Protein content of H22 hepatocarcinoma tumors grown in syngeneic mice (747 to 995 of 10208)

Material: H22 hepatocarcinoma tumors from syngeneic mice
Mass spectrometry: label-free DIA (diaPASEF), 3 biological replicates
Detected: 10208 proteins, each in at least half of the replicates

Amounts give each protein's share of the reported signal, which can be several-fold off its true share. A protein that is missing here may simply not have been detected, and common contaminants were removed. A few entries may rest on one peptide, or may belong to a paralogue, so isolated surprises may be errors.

ERO1-like protein alpha (Ero1a) [Q8R180]: 0.024%; Heat shock protein 75 kDa, mitochondrial (Trap1) [Q9CQN1]: 0.024%; Proliferation marker protein Ki-67 (Mki67) [E9PVX6]: 0.024%; Succinate dehydrogenase cytochrome b560 subunit, mitochondrial (Sdhc) [Q9CZB0]: 0.024%; Oligosaccharyltransferase complex subunit OSTC (Ostc) [Q78XF5]: 0.024%; Transmembrane protein 43 (Tmem43) [Q9DBS1]: 0.024%; Microtubule-associated protein RP/EB family member 1 (Mapre1) [Q61166]: 0.024%; Eukaryotic translation initiation factor 3 subunit L (Eif3l) [Q8QZY1]: 0.024%; Acidic leucine-rich nuclear phosphoprotein 32 family member A (Anp32a) [O35381]: 0.024%; Integrin alpha-M (Itgam) [P05555]: 0.024%; NADPH--cytochrome P450 reductase (Por) [P37040]: 0.024%; Proteasome subunit alpha type-2 (Psma2) [P49722]: 0.024%; Alpha-centractin (Actr1a) [P61164]: 0.024%; Protein RCC2 (Rcc2) [Q8BK67]: 0.024%; Macrophage mannose receptor 1 (Mrc1) [Q61830]: 0.024%; Endoplasmic reticulum aminopeptidase 1 (Erap1) [Q9EQH2]: 0.024%; ATP-citrate synthase (Acly) [Q91V92]: 0.024%; Histone deacetylase 1 (Hdac1) [O09106]: 0.024%; Copper transport protein ATOX1 (Atox1) [O08997]: 0.024%; 26S proteasome non-ATPase regulatory subunit 12 (Psmd12) [Q9D8W5]: 0.023%; Chromobox protein homolog 3 (Cbx3) [P23198]: 0.023%; High mobility group protein B1 (Hmgb1) [P63158]: 0.023%; Thioredoxin-like protein 1 (Txnl1) [Q8CDN6]: 0.023%; Vacuolar protein sorting-associated protein 35 (Vps35) [Q9EQH3]: 0.023%; Eukaryotic translation initiation factor 3 subunit K (Eif3k) [Q9DBZ5]: 0.023%.
Transmembrane emp24 domain-containing protein 5 (Tmed5) [Q9CXE7]: 0.023%; Serine/threonine-protein phosphatase PP1-alpha catalytic subunit (Ppp1ca) [P62137]: 0.023%; Eukaryotic translation initiation factor 3 subunit G (Eif3g) [Q9Z1D1]: 0.023%; KH domain-containing, RNA-binding, signal transduction-associated protein 1 (Khdrbs1) [Q60749]: 0.023%; Apolipoprotein C-I (Apoc1) [P34928]: 0.023%; Puromycin-sensitive aminopeptidase (Npepps) [Q11011]: 0.023%; Prolyl endopeptidase (Prep) [Q9QUR6]: 0.023%; Exportin-2 (Cse1l) [Q9ERK4]: 0.023%; Creatine kinase M-type (Ckm) [P07310]: 0.023%; Protein arginine N-methyltransferase 5 (Prmt5) [Q8CIG8]: 0.023%; Pre-mRNA-processing factor 19 (Prpf19) [Q99KP6]: 0.023%; Tumor protein D52 (Tpd52) [Q62393]: 0.023%; Short-chain specific acyl-CoA dehydrogenase, mitochondrial (Acads) [Q07417]: 0.023%; DNA replication licensing factor MCM5 (Mcm5) [P49718]: 0.023%; Coatomer subunit beta' (Copb2) [O55029]: 0.023%; E3 SUMO-protein ligase PIAS4 (Pias4) [Q9JM05]: 0.023%; Sodium/potassium-transporting ATPase subunit beta-3 (Atp1b3) [P97370]: 0.023%; Transportin-1 (Tnpo1) [Q8BFY9]: 0.023%; RNA-binding protein Raly (Raly) [Q64012]: 0.023%; Large proline-rich protein BAG6 (Bag6) [Q9Z1R2]: 0.023%; U1 small nuclear ribonucleoprotein A (Snrpa) [Q62189]: 0.023%; Staphylococcal nuclease domain-containing protein 1 (Snd1) [Q78PY7]: 0.023%; Ras-related protein Rab-14 (Rab14) [Q91V41]: 0.023%; Eukaryotic initiation factor 4A-III (Eif4a3) [Q91VC3]: 0.023%; Hsc70-interacting protein (St13) [Q99L47]: 0.022%.
Glucose-6-phosphate 1-dehydrogenase X (G6pdx) [Q00612]: 0.022%; Eukaryotic translation initiation factor 4E (Eif4e) [P63073]: 0.022%; Thioredoxin reductase 1, cytoplasmic (Txnrd1) [Q9JMH6]: 0.022%; Ubiquitin-conjugating enzyme E2 D3 (Ube2d3/Ube2d2) [P61079]: 0.022%; Calcineurin B homologous protein 1 (Chp1) [P61022]: 0.022%; 28S rRNA (cytosine-C(5))-methyltransferase (Nop2) [Q922K7]: 0.022%; Protein kinase C and casein kinase substrate in neurons protein 2 (Pacsin2) [Q9WVE8]: 0.022%; Adenylosuccinate lyase (Adsl) [P54822]: 0.022%; Choline/ethanolaminephosphotransferase 1 (Cept1) [Q8BGS7]: 0.022%; Inter alpha-trypsin inhibitor, heavy chain 4 (Itih4) [A6X935]: 0.022%; U2 small nuclear ribonucleoprotein A' (Snrpa1) [P57784]: 0.022%; Serine-threonine kinase receptor-associated protein (Strap) [Q9Z1Z2]: 0.022%; Receptor-type tyrosine-protein phosphatase C (Ptprc) [P06800]: 0.022%; Low molecular weight phosphotyrosine protein phosphatase (Acp1) [Q9D358]: 0.022%; Protein strawberry notch homolog 1 (Sbno1) [Q689Z5]: 0.022%; Translin (Tsn) [Q62348]: 0.022%; DNA topoisomerase 2-beta (Top2b) [Q64511]: 0.022%; Nuclear autoantigenic sperm protein (Nasp) [Q99MD9]: 0.022%; Myoferlin (Myof) [Q69ZN7]: 0.022%; Hyaluronan synthase 1 (Has1) [Q61647]: 0.022%; Large ribosomal subunit protein uL6 (Rpl9) [P51410]: 0.022%; Calponin-3 (Cnn3) [Q9DAW9]: 0.022%; Nucleobindin-1 (Nucb1) [Q02819]: 0.022%; Ras-related protein Rab-1B (Rab1b) [Q9D1G1]: 0.022%; Sorting nexin-5 (Snx5) [Q9D8U8]: 0.022%.
CD63 antigen (Cd63) [P41731]: 0.022%; Eukaryotic translation initiation factor 3 subunit I (Eif3i) [Q9QZD9]: 0.022%; Mesencephalic astrocyte-derived neurotrophic factor (Manf) [Q9CXI5]: 0.022%; Far upstream element-binding protein 1 (Fubp1) [Q91WJ8]: 0.022%; Nuclear pore complex protein Nup93 (Nup93) [Q8BJ71]: 0.022%; Collagen alpha-2(VI) chain (Col6a2) [Q02788]: 0.022%; Inorganic pyrophosphatase (Ppa1) [Q9D819]: 0.022%; Lymphocyte antigen 6C1 (Ly6c1) [P0CW02]: 0.022%; S-adenosylmethionine synthase isoform type-2 (Mat2a) [Q3THS6]: 0.022%; Inositol monophosphatase 1 (Impa1) [O55023]: 0.022%; von Willebrand factor A domain-containing protein 5A (Vwa5a) [Q99KC8]: 0.022%; 4-trimethylaminobutyraldehyde dehydrogenase (Aldh9a1) [Q9JLJ2]: 0.021%; 6-phosphogluconolactonase (Pgls) [Q9CQ60]: 0.021%; Sorting and assembly machinery component 50 homolog (Samm50) [Q8BGH2]: 0.021%; Trifunctional enzyme subunit alpha, mitochondrial (Hadha) [Q8BMS1]: 0.021%; N-terminal Xaa-Pro-Lys N-methyltransferase 1 (Ntmt1) [Q8R2U4]: 0.021%; Coronin-1C (Coro1c) [Q9WUM4]: 0.021%; Harmonin (Ush1c) [Q9ES64]: 0.021%; RNA-binding protein 3 (Rbm3) [O89086]: 0.021%; Thy-1 membrane glycoprotein (Thy1) [P01831]: 0.021%; Stalled ribosome sensor GCN1 (Gcn1) [E9PVA8]: 0.021%; NADH dehydrogenase [ubiquinone] iron-sulfur protein 3, mitochondrial (Ndufs3) [Q9DCT2]: 0.021%; Inter-alpha-trypsin inhibitor heavy chain H3 (Itih3) [Q61704]: 0.021%; Tubulin-specific chaperone A (Tbca) [P48428]: 0.021%; Prefoldin subunit 2 (Pfdn2) [O70591]: 0.021%.
Purine nucleoside phosphorylase (Pnp) [P23492]: 0.021%; Glutaredoxin-3 (Glrx3) [Q9CQM9]: 0.021%; Mitochondrial-processing peptidase subunit alpha (Pmpca) [Q9DC61]: 0.021%; 26S proteasome regulatory subunit 7 (Psmc2) [P46471]: 0.021%; WD40 repeat-containing protein SMU1 (Smu1) [Q3UKJ7]: 0.021%; NADH dehydrogenase [ubiquinone] 1 alpha subcomplex subunit 13 (Ndufa13) [Q9ERS2]: 0.021%; Calpain small subunit 1 (Capns1) [O88456]: 0.021%; V-type proton ATPase subunit E 1 (Atp6v1e1) [P50518]: 0.021%; DnaJ homolog subfamily A member 1 (Dnaja1) [P63037]: 0.021%; Amine oxidase [flavin-containing] A (Maoa) [Q64133]: 0.021%; Serum paraoxonase/lactonase 3 (Pon3) [Q62087]: 0.021%; Carbonic anhydrase 3 (Ca3) [P16015]: 0.021%; Ras-related protein Rab-18 (Rab18) [P35293]: 0.021%; U5 small nuclear ribonucleoprotein 200 kDa helicase (Snrnp200) [Q6P4T2]: 0.021%; Ran-specific GTPase-activating protein (Ranbp1) [P34022]: 0.021%; Deoxyuridine 5'-triphosphate nucleotidohydrolase (Dut) [Q9CQ43]: 0.021%; Myosin-4 (Myh4) [Q5SX39]: 0.021%; Vacuolar protein sorting-associated protein 29 (Vps29) [Q9QZ88]: 0.021%; Ran GTPase-activating protein 1 (Rangap1) [P46061]: 0.021%; NADPH oxidase 2 (Cybb) [Q61093]: 0.021%; Importin subunit alpha-4 (Kpna3) [O35344]: 0.021%; Proto-oncogene vav (Vav1) [P27870]: 0.021%; Obg-like ATPase 1 (Ola1) [Q9CZ30]: 0.021%; Pituitary tumor-transforming gene 1 protein-interacting protein (Pttg1ip) [Q8R143]: 0.021%; Complex I assembly factor ACAD9, mitochondrial (Acad9) [Q8JZN5]: 0.02%.
Alpha-aminoadipic semialdehyde dehydrogenase (Aldh7a1) [Q9DBF1]: 0.02%; Asparagine synthetase [glutamine-hydrolyzing] (Asns) [Q61024]: 0.02%; Chloride intracellular channel protein 4 (Clic4) [Q9QYB1]: 0.02%; Beta-hexosaminidase subunit beta (Hexb) [P20060]: 0.02%; Histidine-rich glycoprotein (Hrg) [Q9ESB3]: 0.02%; Malectin (Mlec) [Q6ZQI3]: 0.02%; Mitochondrial 2-oxoglutarate/malate carrier protein (Slc25a11) [Q9CR62]: 0.02%; Synaptotagmin-5 (Syt5) [Q9R0N5]: 0.02%; ATP synthase F(0) complex subunit 8 (Mtatp8) [P03930]: 0.02%; Nicastrin (Ncstn) [P57716]: 0.02%; 26S proteasome non-ATPase regulatory subunit 4 (Psmd4) [O35226]: 0.02%; Presequence protease, mitochondrial (Pitrm1) [Q8K411]: 0.02%; Guanine deaminase (Gda) [Q9R111]: 0.02%; Retinoic acid-induced protein 3 (Gprc5a) [Q8BHL4]: 0.02%; SUMO-conjugating enzyme UBC9 (Ube2i) [P63280]: 0.02%; ATP-binding cassette sub-family E member 1 (Abce1) [P61222]: 0.02%; Collagen alpha-2(I) chain (Col1a2) [Q01149]: 0.02%; Eukaryotic translation initiation factor 3 subunit D (Eif3d) [O70194]: 0.02%; Protein dpy-30 homolog (Dpy30) [Q99LT0]: 0.02%; Ubiquilin-2 (Ubqln2) [Q9QZM0]: 0.02%; Delta-1-pyrroline-5-carboxylate synthase (Aldh18a1) [Q9Z110]: 0.02%; SWI/SNF-related matrix-associated actin-dependent regulator of chromatin subfamily A member 1 (Smarca1) [Q6PGB8]: 0.02%; Mitotic checkpoint protein BUB3 (Bub3) [Q9WVA3]: 0.02%; Centrosomal protein of 104 kDa (Cep104) [Q80V31]: 0.02%; Histone H2A.Z (H2az1/H2az2) [P0C0S6]: 0.02%.
Ribosomal L1 domain-containing protein 1 (Rsl1d1) [Q8BVY0]: 0.02%; Acid ceramidase (Asah1) [Q9WV54]: 0.02%; Coatomer subunit zeta-1 (Copz1) [P61924]: 0.02%; Torsin-1A-interacting protein 1 (Tor1aip1) [Q921T2]: 0.02%; Prolyl 4-hydroxylase subunit alpha-1 (P4ha1) [Q60715]: 0.02%; Sorting nexin-2 (Snx2) [Q9CWK8]: 0.02%; Vesicle-fusing ATPase (Nsf) [P46460]: 0.02%; Eukaryotic translation initiation factor 3 subunit M (Eif3m) [Q99JX4]: 0.02%; Platelet-activating factor acetylhydrolase IB subunit alpha1 (Pafah1b3) [Q61205]: 0.02%; General transcription factor 3C polypeptide 4 (Gtf3c4) [Q8BMQ2]: 0.02%; N-alpha-acetyltransferase 15, NatA auxiliary subunit (Naa15) [Q80UM3]: 0.02%; PRA1 family protein 3 (Arl6ip5) [Q8R5J9]: 0.019%; Fatty acid-binding protein, adipocyte (Fabp4) [P04117]: 0.019%; Glutamine synthetase (Glul) [P15105]: 0.019%; Glyoxylate reductase/hydroxypyruvate reductase (Grhpr) [Q91Z53]: 0.019%; Small ubiquitin-related modifier 2 (Sumo2) [P61957]: 0.019%; Adipocyte plasma membrane-associated protein (Apmap) [Q9D7N9]: 0.019%; Actin-like protein 6A (Actl6a) [Q9Z2N8]: 0.019%; Complement factor B (Cfb) [P04186]: 0.019%; Nucleolar protein 58 (Nop58) [Q6DFW4]: 0.019%; Integrin alpha-6 (Itga6) [Q61739]: 0.019%; Phenylalanine--tRNA ligase beta subunit (Farsb) [Q9WUA2]: 0.019%; Dolichyl-diphosphooligosaccharide--protein glycosyltransferase subunit KCP2 (Krtcap2) [Q5RL79]: 0.019%; Protein phosphatase 1G (Ppm1g) [Q61074]: 0.019%; Cathepsin G (Ctsg) [P28293]: 0.019%.
Histone-binding protein RBBP7 (Rbbp7) [Q60973]: 0.019%; Small ribosomal subunit protein eS24 (Rps24) [P62849]: 0.019%; Translocon-associated protein subunit gamma (Ssr3) [Q9DCF9]: 0.019%; Stomatin-like protein 3 (Stoml3) [Q6PE84]: 0.019%; Adapter Sh3bgrl (Sh3bgrl) [Q9JJU8]: 0.019%; Neuron-specific calcium-binding protein hippocalcin (Hpca) [P84075]: 0.019%; Ras-associating and dilute domain-containing protein (Radil) [Q69Z89]: 0.019%; Putative RNA-binding protein Luc7-like 2 (Luc7l2) [Q7TNC4]: 0.019%; Thyroid hormone receptor-associated protein 3 (Thrap3) [Q569Z6]: 0.019%; Serine protease HTRA1 (Htra1) [Q9R118]: 0.019%; Inositol monophosphatase 2 (Impa2) [Q91UZ5]: 0.019%; BOS complex subunit NOMO1 (Nomo1) [Q6GQT9]: 0.019%; Serrate RNA effector molecule homolog (Srrt) [Q99MR6]: 0.019%; Argininosuccinate synthase (Ass1) [P16460]: 0.019%; Microtubule-associated protein 1S (Map1s) [Q8C052]: 0.019%; Thioredoxin-related transmembrane protein 1 (Tmx1) [Q8VBT0]: 0.019%; Glycogen phosphorylase, muscle form (Pygm) [Q9WUB3]: 0.019%; Dihydrofolate reductase (Dhfr) [P00375]: 0.019%; Ceramide-1-phosphate transfer protein (Cptp) [Q8BS40]: 0.019%; Lysozyme C-2 (Lyz2) [P08905]: 0.019%; Transmembrane 9 superfamily member 4 (Tm9sf4) [Q8BH24]: 0.019%; Protein transport protein Sec61 subunit gamma (Sec61g) [P60060]: 0.019%; Ig kappa chain V-II region 26-10 (P01631): 0.019%; Tubulin--tyrosine ligase-like protein 12 (Ttll12) [Q3UDE2]: 0.019%; Proteasome subunit beta type-8 (Psmb8) [P28063]: 0.018%.
RNA-binding protein FXR1 (Fxr1) [Q61584]: 0.018%; AP-2 complex subunit beta (Ap2b1) [Q9DBG3]: 0.018%; Polyribonucleotide nucleotidyltransferase 1, mitochondrial (Pnpt1) [Q8K1R3]: 0.018%; Procollagen galactosyltransferase 1 (Colgalt1) [Q8K297]: 0.018%; AP-2 complex subunit alpha-1 (Ap2a1) [P17426]: 0.018%; Flavin reductase (NADPH) (Blvrb) [Q923D2]: 0.018%; Plastin-3 (Pls3) [Q99K51]: 0.018%; Transferrin receptor protein 1 (Tfrc) [Q62351]: 0.018%; Coiled-coil domain-containing protein 159 (Ccdc159) [Q8C963]: 0.018%; GrpE protein homolog 1, mitochondrial (Grpel1) [Q99LP6]: 0.018%; Apolipoprotein E (Apoe) [P08226]: 0.018%; Tubulin alpha-1C chain (Tuba1c) [P68373]: 0.018%; Ubiquilin-1 (Ubqln1) [Q8R317]: 0.018%; DnaJ homolog subfamily B member 1 (Dnajb1) [Q9QYJ3]: 0.018%; Neutrophil gelatinase-associated lipocalin (Lcn2) [P11672]: 0.018%; Probable ATP-dependent RNA helicase DDX6 (Ddx6) [P54823]: 0.018%; Glycogen phosphorylase, brain form (Pygb) [Q8CI94]: 0.018%; Isocitrate dehydrogenase [NAD] subunit gamma 1, mitochondrial (Idh3g) [P70404]: 0.018%; Tryptophan--tRNA ligase, cytoplasmic (Wars1) [P32921]: 0.018%; Immunoglobulin heavy constant gamma 2B (Ighg2b) [P01867]: 0.018%; RNA-binding protein FXR2 (Fxr2) [Q9WVR4]: 0.018%; C-1-tetrahydrofolate synthase, cytoplasmic (Mthfd1) [Q922D8]: 0.018%; Serum paraoxonase/arylesterase 1 (Pon1) [P52430]: 0.018%; ATP synthase peripheral stalk subunit F6, mitochondrial (Atp5pf) [P97450]: 0.018%; Methionine adenosyltransferase 2 subunit beta (Mat2b) [Q99LB6]: 0.018%.
UBX domain-containing protein 1 (Ubxn1) [Q922Y1]: 0.018%; Mitochondrial-processing peptidase subunit beta (Pmpcb) [Q9CXT8]: 0.018%; Membrane-associated progesterone receptor component 1 (Pgrmc1) [O55022]: 0.018%; Dihydropyrimidinase-related protein 4 (Dpysl4) [O35098]: 0.018%; Microtubule cross-linking factor 1 (Mtcl1) [Q3UHU5]: 0.018%; Eukaryotic translation initiation factor 5B (Eif5b) [Q05D44]: 0.018%; UDP-glucose 6-dehydrogenase (Ugdh) [O70475]: 0.017%; Ras-related protein R-Ras2 (Rras2) [P62071]: 0.017%; Alpha-actinin-2 (Actn2) [Q9JI91]: 0.017%; Uridine 5'-monophosphate synthase (Umps) [P13439]: 0.017%; Surfeit locus protein 4 (Surf4) [Q64310]: 0.017%; U6 snRNA-associated Sm-like protein LSm8 (Lsm8) [Q6ZWM4]: 0.017%; Charged multivesicular body protein 1B1 (Chmp1b1) [Q99LU0]: 0.017%; Cytochrome b-c1 complex subunit 9 (Uqcr10) [Q8R1I1]: 0.017%; Membrane-associated progesterone receptor component 2 (Pgrmc2) [Q80UU9]: 0.017%; Stromelysin-1 (Mmp3) [P28862]: 0.017%; Small nuclear ribonucleoprotein F (Snrpf) [P62307]: 0.017%; Eukaryotic translation initiation factor 2 subunit 3, X-linked (Eif2s3x) [Q9Z0N1]: 0.017%; Eukaryotic translation initiation factor 5 (Eif5) [P59325]: 0.017%; Methionine--tRNA ligase, cytoplasmic (Mars1) [Q68FL6]: 0.017%; ATP synthase F(0) complex subunit j, mitochondrial (Atp5mj) [P56379]: 0.017%; Leukotriene A-4 hydrolase (Lta4h) [P24527]: 0.017%; Phospholipid hydroperoxide glutathione peroxidase GPX4 (Gpx4) [O70325]: 0.017%; Ras GTPase-activating protein-binding protein 2 (G3bp2) [P97379]: 0.017%.